BRD3 Bromodomain containing 3 in Sus scrofa

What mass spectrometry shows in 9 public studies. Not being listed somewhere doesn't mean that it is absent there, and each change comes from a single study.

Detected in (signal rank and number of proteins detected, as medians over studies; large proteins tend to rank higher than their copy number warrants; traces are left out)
* ileum  rank 750 of 3300 (1 study)
* granulosa cells  rank 1600 of 4300 (1 study)
* jejunum  rank 1500 of 3500 (1 study)
* cecum  rank 1600 of 3500 (1 study)
* stomach pylorus  rank 1700 of 3000 (1 study)
* anterior pituitary cells  rank 2700 of 6400 (1 study)
* duodenum  rank 2300 of 3500 (1 study)
* pancreatic ductal organoids  rank 4000 of 8300 (1 study)
* pancreas  rank 3700 of 6500 (2 studies, 3300 to 4000)
* right atrium  rank 3400 of 5200 (1 study)
* right ventricle  rank 3400 of 5000 (1 study)
* left ventricle  rank 3400 of 5000 (1 study)
* pituitary gland  rank 3900 of 6400 (1 study)
* left atrium  rank 3600 of 5200 (1 study)
* lung  rank 4200 of 6100 (1 study)